**APOE Apolipoprotein E in Bos taurus**

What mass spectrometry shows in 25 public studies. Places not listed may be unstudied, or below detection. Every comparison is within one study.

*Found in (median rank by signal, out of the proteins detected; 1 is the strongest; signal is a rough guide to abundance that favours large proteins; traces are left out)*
- vitreous humor — rank 29 of 1200 (1 study)
- blood serum — rank 40 of 400 (1 study)
- milk somatic cells — rank 160 of 1500 (1 study)
- milk — rank 100 of 410 (2 studies)
- milk (Bos mutus with Bos taurus) — rank 140 of 410 (1 study)
- cerebral cortex — rank 260 of 1200 (1 study)
- cottage cheese (microbial community with Bos taurus) — rank 230 of 700 (1 study)
- myoblasts — rank 620 of 4800 (1 study)
- sour cream (microbial community with Bos taurus) — rank 190 of 400 (1 study)
- liver — rank 260 of 720 (1 study)
- 8-12 cell embryo — rank 420 of 1600 (1 study)
- yogurt (microbial community with Bos taurus) — rank 280 of 580 (1 study)
- kefir (microbial community with Bos taurus) — rank 250 of 390 (1 study)
- oocytes — rank 370 of 840 (1 study)
- Brie cheese (microbial community with Bos taurus) — rank 560 of 1400 (1 study)
- peripheral blood lymphocytes — rank 710 of 1900 (1 study)
- embryo — rank 700 of 1700 (1 study)
- arcuate nucleus — rank 1200 of 4300 (1 study)
- kidney — rank 1300 of 5200 (1 study)
- blastocyst — rank 960 of 2300 (1 study)
- 4-6 cell embryo — rank 880 of 1600 (1 study)
- corpus luteum — rank 1100 of 1700 (1 study)
- testis — rank 1900 of 4400 (1 study)
- anterior pituitary — rank 2000 of 3800 (1 study)

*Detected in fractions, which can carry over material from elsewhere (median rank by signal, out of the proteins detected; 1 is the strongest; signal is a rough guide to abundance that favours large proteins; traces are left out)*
- blood serum, filter-retained particles — rank 6 of 1100 (1 study)
- BL20 cells, extracellular vesicles (Bos taurus with Theileria annulata) — rank 69 of 810 (1 study)
- vitreous humor, extracellular vesicles — rank 91 of 970 (1 study)
- articular cartilage, culture medium — rank 93 of 470 (1 study)
- fetal bovine serum, small extracellular vesicles — rank 130 of 800 (1 study)
- bone, guanidine HCl extract — rank 170 of 620 (1 study)
- endometrium, decellularized extracellular matrix — rank 410 of 1900 (1 study)
- rod outer segments, membranes — rank 620 of 2900 (1 study)
- ovarian medulla, decellularized extracellular matrix — rank 560 of 2200 (1 study)

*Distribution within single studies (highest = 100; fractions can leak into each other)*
- endometrium decellularized extracellular matrix 100, ovarian medulla decellularized extracellular matrix 74, ovarian cortex decellularized extracellular matrix 60, oviduct decellularized extracellular matrix 37

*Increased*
- estrous cycle day >18 vs day 13-17 (regression), in corpus luteum of German Fleckvieh dairy cows: 18x (n=8)
- heat inactivation after EV depletion vs no heat inactivation, in small extracellular vesicles isolated by ultracentrifugation from foetal bovine serum: 2.7x (n=3)

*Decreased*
- TNFα/IL-6/sIL-6R cytokines vs untreated, in culture medium of knee articular cartilage explants from 1-2-week-old calves: 3.5x (n=3)
- injury plus cytokines vs untreated, in culture medium of knee articular cartilage explants from 1-2-week-old calves: 3.3x (n=3)
- dexamethasone vs untreated, in culture medium of knee articular cartilage explants from 1-2-week-old calves: 3.3x (n=3)
- dexamethasone vs none, both after mechanical injury, in culture medium of knee articular cartilage explants from 1-2-week-old calves: 2.1x (n=3)

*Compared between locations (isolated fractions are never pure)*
- endometrium vs oviduct, in Bos taurus decellularized extracellular matrix: 2.7x higher (n=10)